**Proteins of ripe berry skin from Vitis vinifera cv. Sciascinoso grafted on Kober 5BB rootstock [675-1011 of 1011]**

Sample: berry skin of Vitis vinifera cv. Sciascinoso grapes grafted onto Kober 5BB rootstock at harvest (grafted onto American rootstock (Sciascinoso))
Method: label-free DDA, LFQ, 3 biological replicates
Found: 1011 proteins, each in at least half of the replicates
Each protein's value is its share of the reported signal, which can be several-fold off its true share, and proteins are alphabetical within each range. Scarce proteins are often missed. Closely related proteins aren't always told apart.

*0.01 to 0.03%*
Ubiquinol oxidase (Aox2)
Alcohol dehydrogenase 1 (GV-ADH1)
Chlorophyll a-b binding protein, chloroplastic (Lhca1)
ATP-dependent 6-phosphofructokinase (PFK)
Polyphenol_oxidase (PPO2)
Proteasome subunit alpha type (VITISV_004441)
Polyadenylate-binding protein (VITISV_004873)
Enoyl reductase (ER) domain-containing protein (VITISV_008189)
Ricin B lectin domain-containing protein (VITISV_015741)
Leucine-rich repeat-containing N-terminal plant-type domain-containing protein (VITISV_017226)
NADH:flavin oxidoreductase/NADH oxidase N-terminal domain-containing protein (VITISV_017917)
Acetyl-coenzyme A synthetase (VITISV_019712)
Serpin domain-containing protein (VITISV_021647)
Uncharacterized protein (VITISV_021998)
EF-hand domain-containing protein (VITISV_023449)
Glycerol-3-phosphate dehydrogenase (VITISV_023568)
Reactive Intermediate Deaminase A, chloroplastic (VITISV_026634)
3-oxoacyl-[acyl-carrier-protein] synthase (VITISV_030014)
Glycine cleavage system P protein (VITISV_032016)
Ras-related protein RIC2 (VITISV_035368)
NADH dehydrogenase [ubiquinone] flavoprotein 2, mitochondrial (VITISV_036396)
Carbonic anhydrase (VITISV_037833)
leucine--tRNA ligase (VITISV_037862)
Glycosyltransferase (VITISV_038672)
60S ribosomal protein L3 (VITISV_039858)
non-specific serine/threonine protein kinase (VITISV_039919)
40S ribosomal protein S27 (VITISV_040920)
Peptidase A1 domain-containing protein (VITISV_043237)
MPBQ/MBSQ family SAM-binding methyltransferase profile domain-containing protein (VIT_00s0179g00300)
Enoyl reductase (ER) domain-containing protein (VIT_00s0220g00130)
H(+)-transporting two-sector ATPase (VIT_00s0246g00220)
NAD(P)H dehydrogenase (quinone) (VIT_00s0271g00110)
Calnexin-like 1 (VIT_00s0283g00030)
Elongation factor G, chloroplastic (VIT_00s0323g00080)
NADH-quinone oxidoreductase subunit D domain-containing protein (VIT_00s0332g00160)
malate dehydrogenase (VIT_00s0373g00040)
Heat shock 70 kDa protein, mitochondrial (VIT_00s0415g00030)
Acetyl-CoA acetyltransferase, cytosolic 2 (VIT_00s0531g00050)
mannitol dehydrogenase (VIT_00s0615g00030)
Peptidylprolyl isomerase (VIT_00s0769g00010)
Eukaryotic translation initiation factor 3 subunit D (VIT_00s0880g00020)
Uncharacterized protein (VIT_00s1506g00010)
Nuclear transport factor 2 domain-containing protein (VIT_01s0010g03790)
Protein groES (VIT_01s0011g04990)
Bet v I/Major latex protein domain-containing protein (VIT_01s0011g05190)
aspartate-semialdehyde dehydrogenase (VIT_01s0011g05860)
spermidine synthase (VIT_01s0026g00240)
Glutathione S-transferase (VIT_01s0026g01340)
ATP citrate synthase (VIT_01s0127g00260)
Very-long-chain 3-oxoacyl-CoA reductase 1 (VIT_01s0137g00180)
Acetylornithine deacetylase (VIT_02s0012g01210)
Beta-adaptin-like protein (VIT_02s0025g00100)
Nucleoside diphosphate kinase (VIT_02s0025g01500)
UDP-glucose 4-epimerase (VIT_02s0025g01580)
UBX domain-containing protein (VIT_02s0025g02340)
Thaumatin-like protein (VIT_02s0025g04290)
NAD(P)-binding domain-containing protein (VIT_02s0025g04610)
Methyltransferase (VIT_02s0033g01120)
ABC transporter E family member 2 (VIT_02s0087g00770)
Phosphoribulokinase, chloroplastic (VIT_02s0109g00080)
V-type proton ATPase subunit a (VIT_03s0038g00290)
Translocon-associated protein subunit alpha (VIT_03s0038g01820)
Uncharacterized protein (VIT_03s0038g02130)
Transportin-1 (VIT_03s0038g02830)
J domain-containing protein (VIT_03s0038g04420)
UspA domain-containing protein (VIT_03s0038g04750)
Glycosyltransferase (VIT_03s0063g00050)
Adenylyl cyclase-associated protein (VIT_03s0063g02500)
Proline iminopeptidase (VIT_03s0088g01170)
SHSP domain-containing protein (VIT_04s0008g01520)
SHSP domain-containing protein (VIT_04s0008g01590)
ER membrane protein complex subunit 1 (VIT_04s0008g03620)
Vesicle-associated membrane protein 711 (VIT_04s0008g05650)
Protein MEMO1 (VIT_04s0008g06320)
protein-serine/threonine phosphatase (VIT_04s0008g06720)
Putative steroid-binding protein 3 (VIT_04s0008g06870)
ER membrane protein complex subunit 10 (VIT_04s0023g00820)
Fructose-bisphosphate aldolase (VIT_04s0023g03010)
Peptidyl-prolyl cis-trans isomerase (VIT_04s0023g03190)
Cold shock domain-containing protein 3 (VIT_04s0023g03520)
Isopropylmalate dehydrogenase-like domain-containing protein (VIT_04s0210g00180)
pyruvate, phosphate dikinase (VIT_05s0020g02310)
DUF3700 domain-containing protein (VIT_05s0020g02770)
GOLD domain-containing protein (VIT_05s0020g04150)
acylaminoacyl-peptidase (VIT_05s0020g04590)
Probable glucan 1,3-alpha-glucosidase (VIT_05s0029g01090)
Large ribosomal subunit protein uL14 (VIT_05s0049g01790)
Protein transport protein SEC23 (VIT_05s0062g00130)
NADP-dependent oxidoreductase domain-containing protein (VIT_05s0062g01000)
Importin subunit alpha (VIT_05s0077g01430)
Large ribosomal subunit protein uL15/eL18 domain-containing protein (VIT_05s0077g02070)
ACT domain-containing protein (VIT_05s0094g01110)
6,7-dimethyl-8-ribityllumazine synthase (VIT_05s0094g01490)
non-specific protein-tyrosine kinase (VIT_05s0124g00360)
Outer envelope pore protein 16, chloroplastic (VIT_06s0004g04700)
40S ribosomal protein S4 (VIT_06s0004g07150)
Eukaryotic translation initiation factor 2 subunit beta (VIT_06s0004g08180)
beta-glucosidase (VIT_06s0009g00810)
Strictosidine synthase conserved region domain-containing protein (VIT_06s0009g00850)
FHA domain-containing protein (VIT_06s0009g01670)
Cysteine proteinase inhibitor (VIT_06s0009g02230)
ABC transporter domain-containing protein (VIT_06s0061g00410)
DnaJ protein-like (VIT_06s0080g01230)
Importin subunit alpha (VIT_07s0005g01100)
Nitrogen regulatory protein P-II-like (VIT_07s0005g02010)
proline--tRNA ligase (VIT_07s0005g02620)
Actin-depolymerizing factor (VIT_07s0005g03310)
Photosystem I reaction center subunit IV B, chloroplastic (VIT_07s0005g04920)
60S ribosomal protein L13a-4 (VIT_07s0005g06490)
Beta-galactosidase (VIT_07s0031g02480)
Carboxypeptidase (VIT_07s0141g00520)
Protein SSUH2-like (VIT_08s0007g01660)
Inosine nucleosidase (VIT_08s0007g03690)
Glutamate dehydrogenase (VIT_08s0007g07400)
HP domain-containing protein (VIT_08s0007g08690)
Sucrose-phosphatase (VIT_08s0032g00840)
L-ascorbate peroxidase (VIT_08s0040g03150)
GrpE protein homolog (VIT_08s0056g00810)
EGF-like calcium-binding domain-containing protein (VIT_08s0058g01360)
Transmembrane 9 superfamily member (VIT_09s0002g02140)
Protein ROOT HAIR DEFECTIVE 3 homolog (VIT_09s0002g02200)
Cytochrome c domain-containing protein (VIT_09s0002g05950)
Pyruvate dehydrogenase E1 component subunit alpha (VIT_09s0018g01940)
60S ribosomal protein L7-4 (VIT_09s0054g00010)
60S ribosomal protein L18a (VIT_10s0003g03130)
Inositol-1-monophosphatase (VIT_10s0405g00030)
Pectinesterase (VIT_11s0016g00290)
arginine--tRNA ligase (VIT_11s0016g02990)
MI domain-containing protein (VIT_11s0037g00490)
Glutaredoxin domain-containing protein (VIT_11s0052g00500)
T-complex protein 1 subunit epsilon (VIT_12s0028g00350)
V-type proton ATPase subunit D (VIT_12s0028g01260)
Glutathione transferase (VIT_12s0035g02110)
3-hydroxyacyl-[acyl-carrier-protein] dehydratase (VIT_12s0055g01100)
Small ubiquitin-related modifier (VIT_12s0059g01310)
Peroxisomal and mitochondrial division factor 2 (VIT_12s0142g00180)
Actin-101 (VIT_12s0178g00200)
ADF-H domain-containing protein (VIT_13s0019g00550)
Delta-1-pyrroline-5-carboxylate synthase (VIT_13s0019g02360)
Dolichyl-diphosphooligosaccharide--protein glycosyltransferase subunit 1 (VIT_13s0019g04410)
Putative acetyltransferase NATA1-like (VIT_13s0019g04540)
Alpha-galactosidase (VIT_13s0067g02640)
Scaffold protein Nfu/NifU N-terminal domain-containing protein (VIT_13s0106g00620)
GST N-terminal domain-containing protein (VIT_14s0006g00630)
ChrR-like cupin domain-containing protein (VIT_14s0030g01720)
EF-hand domain-containing protein (VIT_14s0030g02170)
Germin-like protein 2 (VIT_14s0060g00120)
Chloroplast stem-loop binding protein of 41 kDa b, chloroplastic (VIT_14s0060g00820)
Elongation factor Tu (VIT_14s0066g00220)
Altered inheritance of mitochondria protein 32 (VIT_14s0066g00450)
DUF1421 domain-containing protein (VIT_14s0066g00800)
peptidylprolyl isomerase (VIT_14s0066g01410)
Protein transport protein SEC13-like B (VIT_14s0066g02380)
Translocon-associated protein subunit beta (VIT_14s0068g01370)
Alpha-1,4 glucan phosphorylase (VIT_14s0108g01560)
serine--tRNA ligase (VIT_14s0128g00370)
Eukaryotic translation initiation factor 3 subunit J (VIT_14s0128g00480)
Phosphoglycerate mutase-like protein 1 (VIT_15s0021g02050)
Ribosomal protein L15 (VIT_15s0021g02480)
Short-chain dehydrogenase/reductase (VIT_15s0046g03570)
peptide-methionine (S)-S-oxide reductase (VIT_16s0013g00620)
23.6 kDa heat shock protein, mitochondrial (VIT_16s0022g00510)
V-type proton ATPase subunit H (VIT_16s0039g01610)
Oxalate--CoA ligase (VIT_16s0050g00390)
Tripeptidyl-peptidase 2 (VIT_16s0050g00490)
TRASH domain-containing protein (VIT_16s0100g00650)
Putative aspartyl aminopeptidase (VIT_17s0000g01740)
EF-hand domain-containing protein (VIT_17s0000g02480)
Band 7 domain-containing protein (VIT_17s0000g05680)
malate dehydrogenase (VIT_17s0000g06270)
non-specific serine/threonine protein kinase (VIT_17s0000g08140)
peptide-methionine (S)-S-oxide reductase (VIT_17s0000g09780)
dolichyl-diphosphooligosaccharide--protein glycotransferase (VIT_17s0053g00140)
L-ascorbate oxidase-like (VIT_18s0001g00470)
N-acyl-L-amino-acid amidohydrolase (VIT_18s0001g03230)
Fibronectin type III-like domain-containing protein (VIT_18s0001g05180)
Thylakoid lumenal 29 kDa protein, chloroplastic (VIT_18s0001g06370)
Serine hydroxymethyltransferase (VIT_18s0001g07960)
NADP-dependent oxidoreductase domain-containing protein (VIT_18s0001g09570)
Peptidase S9 prolyl oligopeptidase catalytic domain-containing protein (VIT_18s0001g11140)
glucan endo-1,3-beta-D-glucosidase (VIT_18s0001g12390)
NmrA-like domain-containing protein (VIT_18s0001g12690)
Uncharacterized protein (VIT_18s0089g01270)
ATP synthase delta chain, chloroplastic (VIT_18s0164g00030)
Protein transport protein Sec61 subunit alpha (VIT_19s0014g01020)
MORF/ORRM1/DAG-like MORF domain-containing protein (VIT_19s0014g01550)
RRM domain-containing protein (VIT_19s0014g01570)
Probable bifunctional methylthioribulose-1-phosphate dehydratase/enolase-phosphatase E1 1 (VIT_19s0014g02480)
Chlorophyll a-b binding protein, chloroplastic (VIT_19s0014g03660)
Cytochrome b6-f complex iron-sulfur subunit (VIT_19s0014g03850)
NADH-ubiquinone oxidoreductase 21kDa subunit N-terminal domain-containing protein (VIT_19s0090g01760)

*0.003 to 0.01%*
9,10[9,10]carotenoid cleavage dioxygenase (CCD1)
Class IV chitinase (Chi4D)
Glycosyltransferase (GT2)
UV-B receptor 1 (UVR1)
Isocitrate dehydrogenase (VITISV_001328)
Annexin (VITISV_002196)
Pectinesterase (VITISV_003251)
Glyceraldehyde-3-phosphate dehydrogenase (VITISV_007003)
Nodulin-related protein 1 (VITISV_009130)
inorganic diphosphatase (VITISV_012719)
Probable N-acetyl-gamma-glutamyl-phosphate reductase, chloroplastic (VITISV_023769)
Pyruvate kinase (VITISV_026975)
Protein FLX-like 3 (VITISV_027853)
5-methyltetrahydropteroyltriglutamate--homocysteine S-methyltransferase (VITISV_028551)
Asparagine synthetase [glutamine-hydrolyzing] (VITISV_034450)
Ricin B lectin domain-containing protein (VITISV_036569)
Alpha/beta hydrolase fold-3 domain-containing protein (VITISV_037263)
Peptidyl-prolyl cis-trans isomerase (VITISV_040459)
Aldehyde dehydrogenase (VITISV_044129)
Secretory carrier-associated membrane protein (VIT_00s0301g00030)
Clathrin light chain (VIT_00s0370g00020)
Mitochondrial pyruvate carrier (VIT_00s0612g00020)
Enoyl reductase (ER) domain-containing protein (VIT_00s1389g00010)
SHSP domain-containing protein (VIT_01s0010g02290)
ATP synthase subunit beta (VIT_01s0011g04490)
BRO1 domain-containing protein (VIT_01s0011g04520)
Bet v I/Major latex protein domain-containing protein (VIT_01s0011g05180)
Transmembrane 9 superfamily member (VIT_01s0011g06540)
AP-1 complex subunit gamma (VIT_01s0026g00310)
Ketoreductase domain-containing protein (VIT_01s0146g00070)
NAD(P)-binding domain-containing protein (VIT_02s0012g01900)
Plastid lipid-associated protein/fibrillin conserved domain-containing protein (VIT_02s0012g02050)
Glutamate--cysteine ligase, chloroplastic (VIT_02s0025g03530)
UDP-glucose 4-epimerase (VIT_02s0025g04210)
Thaumatin-like protein (VIT_02s0025g04340)
transaldolase (VIT_02s0154g00100)
inorganic diphosphatase (VIT_03s0088g01290)
D-3-phosphoglycerate dehydrogenase (VIT_03s0180g00130)
Vacuolar protein sorting-associated protein 32-like 2 (VIT_04s0008g00630)
Proteasome subunit beta (VIT_04s0008g02850)
Heat shock 70 kDa protein 17 (VIT_04s0008g04410)
Histone H3.3 (VIT_04s0023g03120)
RRM domain-containing protein (VIT_04s0044g01140)
Long-chain-fatty-acid--CoA ligase (VIT_05s0020g03080)
Lipoxygenase (VIT_05s0020g03170)
Hcy-binding domain-containing protein (VIT_05s0020g03860)
UBA domain-containing protein (VIT_05s0029g01370)
Eukaryotic translation initiation factor isoform 4E (VIT_05s0049g01770)
NADP-dependent oxidoreductase domain-containing protein (VIT_05s0062g00980)
Eukaryotic translation initiation factor 3 subunit H (VIT_05s0062g01080)
Importin N-terminal domain-containing protein (VIT_05s0062g01180)
Glucosidase 2 subunit beta (VIT_06s0004g00140)
DNA damage-repair/toleration protein DRT100 (VIT_06s0004g01750)
Beta-galactosidase (VIT_06s0004g03020)
Mitogen-activated protein kinase (VIT_06s0004g03540)
NAD(P)-binding domain-containing protein (VIT_06s0004g05230)
alanine--glyoxylate transaminase (VIT_06s0004g07660)
Signal peptide peptidase (VIT_06s0009g03520)
alanine--glyoxylate transaminase (VIT_06s0009g03740)
AB hydrolase-1 domain-containing protein (VIT_06s0080g00310)
UDP-glucuronate decarboxylase (VIT_07s0005g00490)
60S ribosomal protein L22-2 (VIT_07s0005g00560)
G3BP-like protein (VIT_07s0005g04300)
Subtilisin-like protease SBT1.7 (VIT_07s0129g00490)
Alpha/beta hydrolase fold-3 domain-containing protein (VIT_07s0130g00320)
fructose-bisphosphatase (VIT_08s0007g01570)
Charged multivesicular body protein 5 (VIT_08s0007g02300)
AB hydrolase-1 domain-containing protein (VIT_08s0007g03440)
t-SNARE coiled-coil homology domain-containing protein (VIT_08s0040g02130)
40S ribosomal protein S23 (VIT_08s0040g02420)
Ferritin (VIT_08s0058g00410)
Protein fatty acid export 3, chloroplastic (VIT_08s0058g01350)
Plasma membrane ATPase (VIT_09s0002g00130)
ESCRT-related protein CHMP1A (VIT_09s0002g02600)
Peptidase M20 dimerisation domain-containing protein (VIT_09s0002g02630)
Profilin (VIT_09s0002g03250)
RNA helicase (VIT_09s0002g06660)
26.5 kDa heat shock protein, mitochondrial (VIT_09s0002g06790)
H(+)-exporting diphosphatase (VIT_09s0002g07880)
Nudix hydrolase domain-containing protein (VIT_09s0018g01600)
J domain-containing protein (VIT_10s0003g00260)
Coatomer subunit epsilon (VIT_10s0003g05630)
NTF2-related export protein (VIT_10s0116g00570)
Acetyltransferase component of pyruvate dehydrogenase complex (VIT_11s0016g01870)
RNA helicase (VIT_11s0016g01920)
Profilin (VIT_11s0016g02950)
GDP-L-fucose synthase (VIT_11s0037g00930)
Synaptotagmin-5 (VIT_11s0118g00230)
Multiprotein bridging factor 1 (VIT_12s0028g02020)
indole-3-glycerol-phosphate synthase (VIT_12s0057g01240)
Ras-related protein RABB1c (VIT_12s0057g01470)
Photosystem II repair protein PSB27-H1, chloroplastic (VIT_12s0059g01810)
15.7 kDa heat shock protein, peroxisomal (VIT_13s0019g00860)
Glycosyltransferase (VIT_13s0019g02890)
hydroxyacylglutathione hydrolase (VIT_13s0067g00180)
Uricase (VIT_13s0073g00250)
DUF538 domain-containing protein (VIT_14s0060g00900)
Large ribosomal subunit protein eL22 (VIT_14s0060g02310)
Eukaryotic translation initiation factor 3 subunit M (VIT_14s0068g00220)
Uncharacterized protein (VIT_14s0068g01760)
Mitochondrial import receptor subunit TOM20 (VIT_14s0068g02030)
DSBA-like thioredoxin domain-containing protein (VIT_14s0083g01010)
RING-type E3 ubiquitin transferase (VIT_14s0108g01390)
60S ribosomal protein L37a (VIT_15s0021g01000)
Non-specific phospholipase C3 (VIT_15s0045g00380)
Exportin-2 (VIT_15s0046g00300)
3-methyl-2-oxobutanoate hydroxymethyltransferase (VIT_15s0046g02170)
Transducin beta-like protein 2 (VIT_15s0048g00960)
Ketose-bisphosphate aldolase class-II family protein (VIT_17s0000g02140)
Protein aspartic protease in guard cell 1 (VIT_17s0000g03990)
UDP-glycosyltransferase 89B1 (VIT_17s0000g04750)
D-aminoacyl-tRNA deacylase (VIT_17s0000g04890)
AB hydrolase-1 domain-containing protein (VIT_17s0000g06180)
glycerophosphodiester phosphodiesterase (VIT_17s0000g07450)
Peroxisomal membrane protein PEX14 (VIT_17s0000g08410)
non-specific serine/threonine protein kinase (VIT_18s0001g00180)
AAA+ ATPase domain-containing protein (VIT_18s0001g00190)
Ubiquitin-fold modifier 1 (VIT_18s0001g03580)
Phospho-2-dehydro-3-deoxyheptonate aldolase (VIT_18s0001g06250)
NAD(P)H-hydrate epimerase (VIT_18s0001g07100)
Protein CutA, chloroplastic (VIT_18s0001g07230)
Glucose-6-phosphate isomerase (VIT_18s0001g07280)
adenine phosphoribosyltransferase (VIT_18s0001g09220)
Polyadenylate-binding protein (VIT_18s0001g10170)
Cytochrome P450 83B1 (VIT_18s0001g13790)
Synaptotagmin-2 (VIT_18s0001g14630)
Thioredoxin domain-containing protein (VIT_18s0075g00210)
Homogentisate 1,2-dioxygenase (VIT_19s0014g01800)
Ubiquitin carboxyl-terminal hydrolase (VIT_19s0014g03920)
Succinate-semialdehyde dehydrogenase, mitochondrial (VIT_19s0085g00860)
(S)-2-hydroxy-acid oxidase (VIT_19s0093g00510)
Chloroplastic lipocalin (VIT_19s0177g00320)

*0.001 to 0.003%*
Stress-related protein (SRP)
Arginine biosynthesis bifunctional protein ArgJ, chloroplastic (VITISV_037692)
galactinol--sucrose galactosyltransferase (VITISV_039575)
Phospholipase D (VIT_00s0264g00100)
40S ribosomal protein S25 (VIT_03s0038g04560)
Alpha/beta hydrolase fold-3 domain-containing protein (VIT_03s0063g00780)
Uncharacterized protein (VIT_04s0008g02720)
Ferredoxin--NADP reductase, chloroplastic (VIT_04s0023g03510)
Uncharacterized protein (VIT_04s0069g00860)
Mitogen-activated protein kinase (VIT_05s0094g00900)
Thylakoid lumenal 15 kDa protein 1, chloroplastic (VIT_13s0019g02090)
Amino acid transporter transmembrane domain-containing protein (VIT_14s0171g00400)
GTP-binding protein YPTM2 (VIT_16s0013g00520)
SLH domain-containing protein (VIT_16s0050g00600)